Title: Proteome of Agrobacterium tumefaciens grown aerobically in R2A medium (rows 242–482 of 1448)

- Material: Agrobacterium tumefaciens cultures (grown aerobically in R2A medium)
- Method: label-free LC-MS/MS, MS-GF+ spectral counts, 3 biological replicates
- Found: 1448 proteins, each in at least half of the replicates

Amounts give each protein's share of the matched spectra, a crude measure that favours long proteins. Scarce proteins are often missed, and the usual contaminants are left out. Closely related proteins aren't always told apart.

methionine gamma-lyase (WP_020809085.1): 0.12%; succinate dehydrogenase iron-sulfur subunit (WP_003523509.1): 0.12%; serine hydroxymethyltransferase (WP_020809946.1): 0.11%; aspartate-semialdehyde dehydrogenase (WP_003504038.1): 0.11%; 2,3,4,5-tetrahydropyridine-2,6-dicarboxylate N-succinyltransferase (WP_003520045.1): 0.11%; saccharopine dehydrogenase (WP_003508758.1): 0.11%; arginine ABC transporter ATP-binding protein (WP_003502869.1): 0.11%; peptidoglycan-binding protein LysM (WP_020808713.1): 0.11%; aspartate aminotransferase family protein (WP_020809000.1): 0.11%; ABC transporter ATP-binding protein (WP_020811788.1): 0.11%; acyl-CoA dehydrogenase (WP_020808932.1): 0.11%; elongation factor 4 (WP_035213098.1): 0.11%; thioredoxin-disulfide reductase (WP_004430412.1): 0.11%; 5-dehydro-2-deoxygluconokinase (WP_020809639.1): 0.11%; UDP-N-acetyl-D-glucosamine dehydrogenase (WP_020808512.1): 0.11%; acetylornithine transaminase (WP_003503552.1): 0.11%; aspartate carbamoyltransferase (WP_003502441.1): 0.11%; transcription accessory protein (WP_031234592.1): 0.11%; dimethylglycine dehydrogenase, partial (WP_020809777.1): 0.11%; GguC protein (WP_031234013.1): 0.11%; N-acetyl-gamma-glutamyl-phosphate reductase (WP_003502330.1): 0.1%.
co-chaperone YbbN (WP_020808695.1): 0.1%; methylmalonate-semialdehyde dehydrogenase (acylating) (WP_020809675.1): 0.1%; O-succinylhomoserine sulfhydrylase, partial (WP_020811445.1): 0.1%; polyhydroxyalkanoate synthesis repressor PhaR (WP_003520279.1): 0.1%; phenylalanine--tRNA ligase subunit alpha, partial (WP_020812208.1): 0.1%; polyprenyl synthetase, partial (WP_020812615.1): 0.1%; amino acid-binding protein (WP_031233687.1): 0.1%; UDP-glucose 6-dehydrogenase (WP_020811547.1): 0.1%; hemolysin secretion protein D (WP_020813652.1): 0.1%; keto-hydroxyglutarate-aldolase/keto-deoxy-phosphogluconate aldolase (WP_004433419.1): 0.1%; organic solvent ABC transporter substrate-binding protein (WP_020810470.1): 0.1%; ABC transporter substrate-binding protein (WP_003507447.1): 0.1%; protease modulator HflC (WP_020812048.1): 0.1%; ABC transporter ATP-binding protein (WP_020810522.1): 0.1%; single-stranded DNA-binding protein (WP_020809938.1): 0.1%; hypothetical protein (WP_020813556.1): 0.1%; aminotransferase, partial (WP_020810298.1): 0.1%; ABC transporter substrate-binding protein (WP_020812891.1): 0.1%; pseudoazurin (WP_020812128.1): 0.098%; WP_020813374.1: 0.098%; aminotransferase (WP_020813097.1): 0.098%.
hypothetical protein (WP_020811315.1): 0.098%; protein YebE (WP_004445183.1): 0.096%; 3-phosphoshikimate 1-carboxyvinyltransferase (WP_003503247.1): 0.096%; DNA-binding protein (WP_003506208.1): 0.096%; capsule polysaccharide transporter (WP_020812312.1): 0.096%; rhizopine-binding protein (WP_020813281.1): 0.096%; DNA ligase (NAD(+)) LigA (WP_020809659.1): 0.096%; L,D-transpeptidase (WP_020009597.1): 0.095%; hypothetical protein (WP_020811949.1): 0.094%; transcription elongation factor GreA, partial (WP_020811377.1): 0.094%; 3D-(3,5/4)-trihydroxycyclohexane-1,2-dione acylhydrolase (decyclizing) (WP_020809638.1): 0.094%; glucose dehydrogenase (WP_003504511.1): 0.094%; NADH-quinone oxidoreductase subunit F (WP_020810944.1): 0.094%; hemolysin (WP_020011047.1): 0.094%; NAD+ synthase (WP_020809551.1): 0.094%; metalloprotease, partial (WP_031233622.1): 0.094%; hypothetical protein (WP_003522625.1): 0.094%; ABC transporter substrate-binding protein, partial (WP_020808669.1): 0.094%; F0F1 ATP synthase subunit gamma, partial (WP_020812636.1): 0.094%; dihydrodipicolinate synthase family protein (WP_003505652.1): 0.094%; molecular chaperone SurA (WP_003502094.1): 0.094%.
DNA-directed RNA polymerase subunit omega (WP_020009554.1): 0.092%; diguanylate cyclase (WP_049832310.1): 0.092%; bifunctional proline dehydrogenase/L-glutamate gamma-semialdehyde dehydrogenase (WP_020811556.1): 0.092%; S26 family signal peptidase (WP_003509951.1): 0.092%; uracil phosphoribosyltransferase (WP_003524359.1): 0.092%; nucleotide exchange factor GrpE (WP_020811204.1): 0.092%; 3-oxoacyl-ACP synthase (WP_003502235.1): 0.092%; ABC transporter permease, partial (WP_049832355.1): 0.092%; sulfate transporter subunit, partial (WP_020811681.1): 0.092%; phosphoribosylaminoimidazolesuccinocarboxamide synthase (WP_020811265.1): 0.092%; sarcosine oxidase subunit alpha (WP_020809521.1): 0.09%; cysteine synthase A, partial (WP_020811510.1): 0.09%; beta-ketoacyl-ACP synthase II (WP_020810303.1): 0.089%; thiamine pyrophosphate protein (WP_020813572.1): 0.089%; 2,3-bisphosphoglycerate-independent phosphoglycerate mutase (WP_020812019.1): 0.089%; septum site-determining protein MinD (WP_003506498.1): 0.089%; histidinol-phosphate transaminase (WP_020808958.1): 0.088%; NAD-dependent epimerase (WP_003505170.1): 0.088%; 3-hydroxyacyl-CoA dehydrogenase, partial (WP_020810484.1): 0.087%; glycolate oxidase (WP_031234401.1): 0.087%; AMP nucleosidase (WP_003509981.1): 0.087%.
sporulation protein (WP_020811355.1): 0.087%; 5'/3'-nucleotidase SurE (WP_020811580.1): 0.087%; bifunctional methylenetetrahydrofolate dehydrogenase/methenyltetrahydrofolate cyclohydrolase (WP_020812906.1): 0.087%; DNA repair protein RecN (WP_020810274.1): 0.087%; metal ABC transporter substrate-binding protein (WP_020009080.1): 0.086%; glucose dehydrogenase, partial (WP_020811534.1): 0.085%; ATP-binding protein (WP_003507909.1): 0.085%; threonine dehydratase (WP_049832311.1): 0.085%; hypothetical protein, partial (WP_020811789.1): 0.085%; LysR family transcriptional regulator (WP_020011327.1): 0.085%; NAD-dependent epimerase (WP_020811546.1): 0.085%; 3-deoxy-8-phosphooctulonate synthase (WP_003502594.1): 0.085%; peptidoglycan-binding protein (WP_031234061.1): 0.085%; glycerol kinase (WP_031233556.1): 0.084%; histidine--tRNA ligase (WP_020812643.1): 0.083%; 16S rRNA (cytosine(1402)-N(4))-methyltransferase (WP_020811017.1): 0.083%; 3-beta-hydroxy-Delta(5)-steroid dehydrogenase (WP_020809807.1): 0.083%; peptide ABC transporter substrate-binding protein (WP_020810153.1): 0.083%; ABC transporter ATP-binding protein (WP_031233340.1): 0.083%; transcriptional regulator (WP_003497595.1): 0.083%; sn-glycerol-3-phosphate ABC transporter ATP-binding protein (WP_020813344.1): 0.083%.
ribosomal protein P2 (WP_004430247.1): 0.083%; glutamine synthetase (WP_020813582.1): 0.083%; xylose isomerase (WP_020812097.1): 0.083%; Large ribosomal subunit protein bL27 (rpmA): 0.081%; hypothetical protein, partial (WP_049832299.1): 0.081%; aldehyde dehydrogenase (WP_020811551.1): 0.081%; triose-phosphate isomerase (WP_020809786.1): 0.081%; myo-inosose-2 dehydratase (WP_020809637.1): 0.081%; 4-hydroxy-tetrahydrodipicolinate synthase, partial (WP_020813379.1): 0.081%; amino acid ABC transporter substrate-binding protein (WP_020810896.1): 0.081%; NADH:ubiquinone oxidoreductase subunit NDUFA12 (WP_003521463.1): 0.081%; transcription-repair coupling factor (WP_020809191.1): 0.081%; phosphate transport system regulatory protein PhoU (WP_003503555.1): 0.081%; amidase (WP_003502206.1): 0.081%; ribonuclease D (WP_020808974.1): 0.081%; phosphoribosylaminoimidazolesuccinocarboxamide synthase, partial (WP_020810366.1): 0.081%; hemagglutinin (WP_035265181.1): 0.081%; DNA mismatch repair protein MutS (WP_003503767.1): 0.081%; 2',3'-cyclic-nucleotide 2'-phosphodiesterase (WP_020811126.1): 0.08%; methylmalonyl-CoA carboxyltransferase (WP_020813422.1): 0.079%; D-amino-acid transaminase (WP_020810412.1): 0.079%.
Xaa-Pro dipeptidase (WP_020811368.1): 0.079%; formaldehyde dehydrogenase, glutathione-independent (WP_003502846.1): 0.079%; membrane protein (WP_020809354.1): 0.079%; glucokinase (WP_031234470.1): 0.079%; acetyl-CoA carboxylase subunit beta (WP_020810580.1): 0.079%; L,D-transpeptidase (WP_020811492.1): 0.079%; RNA-binding protein (WP_020808614.1): 0.079%; peptidase (WP_020812392.1): 0.079%; malate synthase G (WP_020808723.1): 0.078%; superoxide dismutase, partial (WP_020810774.1): 0.078%; 5-dehydro-4-deoxyglucarate dehydratase (WP_003508120.1): 0.077%; 50S ribosomal protein L30 (WP_020812287.1): 0.076%; ribose 5-phosphate isomerase A, partial (WP_020811184.1): 0.076%; 2-haloalkanoic acid dehalogenase (WP_003509082.1): 0.076%; ribonuclease R (WP_020808927.1): 0.076%; urocanate hydratase (WP_020809629.1): 0.076%; 2,5-didehydrogluconate reductase (WP_020813102.1): 0.076%; D-xylose ABC transporter substrate-binding protein (WP_020813430.1): 0.076%; methyltransferase (WP_020812682.1): 0.076%; 4-amino-4-deoxychorismate lyase, partial (WP_020810361.1): 0.076%; phosphomethylpyrimidine synthase ThiC (WP_020813455.1): 0.075%.
3-hydroxybutyryl-CoA dehydrogenase (WP_003509938.1): 0.074%; carbonate dehydratase (WP_006312112.1): 0.074%; histidinol dehydrogenase (WP_020811690.1): 0.074%; hypothetical protein (WP_020809408.1): 0.074%; glutamine synthetase, partial (WP_020812485.1): 0.074%; GTP pyrophosphokinase (WP_026363476.1): 0.074%; galactose 1-dehydrogenase (WP_020813400.1): 0.074%; hypothetical protein (WP_020809374.1): 0.074%; 2-isopropylmalate synthase (WP_020808479.1): 0.074%; aspartate aminotransferase family protein (WP_020811981.1): 0.074%; hypothetical protein (WP_003502555.1): 0.072%; heme ABC transporter ATP-binding protein (WP_031234367.1): 0.072%; F0F1 ATP synthase subunit epsilon (WP_003492358.1): 0.072%; malonyl CoA-acyl carrier protein transacylase (WP_020811982.1): 0.072%; phosphoribosylamine--glycine ligase (WP_003503237.1): 0.072%; lytic transglycosylase, partial (WP_020812424.1): 0.07%; membrane protein (WP_003506258.1): 0.07%; ABC transporter, partial (WP_020811950.1): 0.07%; hypothetical protein (WP_003520863.1): 0.07%; spermidine/putrescine ABC transporter ATP-binding protein (WP_003503297.1): 0.07%; peptide chain release factor 2 (WP_003521441.1): 0.07%.
hypothetical protein (WP_020808794.1): 0.07%; carbamoyl phosphate synthase large subunit (WP_003522842.1): 0.07%; thiosulfate transporter subunit (WP_020808904.1): 0.07%; peptidase (WP_031233936.1): 0.07%; betaine-aldehyde dehydrogenase (WP_020812508.1): 0.07%; oxidoreductase (WP_020813258.1): 0.07%; DNA-binding response regulator (WP_003522866.1): 0.07%; 6,7-dimethyl-8-ribityllumazine synthase (WP_020809943.1): 0.07%; Hsp33 family chaperone (WP_031234114.1): 0.07%; O-acetylhomoserine aminocarboxypropyltransferase (WP_020810501.1): 0.07%; glycoside hydrolase family 43 (WP_020811649.1): 0.07%; carbamoyl phosphate synthase small subunit (WP_004430447.1): 0.069%; NADPH:quinone oxidoreductase (WP_020810302.1): 0.068%; peptidyl-prolyl cis-trans isomerase, partial (WP_020809138.1): 0.068%; arginase, partial (WP_020810251.1): 0.068%; alkane 1-monooxygenase (WP_031233679.1): 0.068%; type VI secretion protein (WP_020810666.1): 0.068%; adenine phosphoribosyltransferase (WP_003494623.1): 0.068%; cysteine--tRNA ligase (WP_020809112.1): 0.068%; 3-oxoacyl-ACP reductase (WP_003509776.1): 0.068%; phosphonate metabolism protein PhnM (WP_020809169.1): 0.066%.
orotidine 5'-phosphate decarboxylase (WP_020809816.1): 0.066%; acetyl-CoA acetyltransferase (WP_003503497.1): 0.066%; tryptophan synthase subunit alpha (WP_003505355.1): 0.066%; 2-dehydro-3-deoxy-6-phosphogalactonate aldolase (WP_003521032.1): 0.066%; inositol monophosphatase (WP_003503155.1): 0.066%; tRNA-guanine(34) transglycosylase (WP_031233875.1): 0.066%; 2-deoxyribose-5-phosphate aldolase (WP_020812542.1): 0.066%; hypothetical protein (WP_020812051.1): 0.066%; GTP cyclohydrolase I, partial (WP_020811293.1): 0.066%; cysteine desulfurase (WP_020809909.1): 0.066%; DSBA oxidoreductase (WP_020812241.1): 0.066%; hypothetical protein (WP_003509897.1): 0.066%; molybdenum cofactor biosynthesis protein (WP_003509754.1): 0.066%; ABC transporter ATP-binding protein (WP_020813269.1): 0.066%; 30S ribosomal protein S21 (WP_020810479.1): 0.065%; 5-aminolevulinate synthase (WP_003504938.1): 0.064%; glutathione S-transferase (WP_020009585.1): 0.064%; oxidoreductase (WP_020809462.1): 0.064%; hypothetical protein, partial (WP_020813570.1): 0.063%; imidazole glycerol phosphate synthase cyclase subunit (WP_020808716.1): 0.063%; penicillin-binding protein 1A, partial (WP_020812160.1): 0.063%.
polyphosphate kinase 2, partial (WP_020811607.1): 0.063%; glyceraldehyde 3-phosphate reductase (WP_020812819.1): 0.063%; hypothetical protein, partial (WP_020810672.1): 0.063%; RNA helicase (WP_020809411.1): 0.063%; methylenetetrahydrofolate reductase (WP_020811805.1): 0.063%; universal stress protein (WP_003509277.1): 0.063%; multidrug ABC transporter nucleotide-binding protein/ATPase (WP_003523098.1): 0.063%; flagellin (WP_003503439.1): 0.063%; molecular chaperone DnaJ (WP_004439156.1): 0.063%; aldehyde dehydrogenase (WP_020813645.1): 0.062%; helicase (WP_003508759.1): 0.062%; ABC transporter substrate-binding protein (WP_020809502.1): 0.062%; hypothetical protein (WP_049832314.1): 0.061%; peroxiredoxin (WP_003509120.1): 0.061%; hypothetical protein (WP_020810900.1): 0.061%; hypothetical protein (WP_020813272.1): 0.061%; trehalose utilization protein ThuA (WP_020811481.1): 0.061%; fumarylacetoacetate hydrolase, partial (WP_020809863.1): 0.061%; cystathionine beta-lyase (WP_020809432.1): 0.061%; glycine--tRNA ligase subunit alpha (WP_020813591.1): 0.061%; ribonucleotide-diphosphate reductase subunit beta (WP_020812789.1): 0.061%.
ABC transporter substrate-binding protein (WP_020813227.1): 0.061%; inositol monophosphatase (WP_003507902.1): 0.061%; phosphoribosylformylglycinamidine synthase subunit PurS (WP_003507918.1): 0.061%; organic hydroperoxide resistance protein (WP_003509379.1): 0.061%; elongation factor 3 (WP_020811007.1): 0.061%; glycogen debranching enzyme (WP_020809524.1): 0.061%; peptide ABC transporter (WP_020813242.1): 0.06%; methylmalonate-semialdehyde dehydrogenase (acylating) (WP_003524451.1): 0.059%; peptide ABC transporter ATPase (WP_003522486.1): 0.059%; GlcNAc transferase, partial (WP_020812423.1): 0.059%.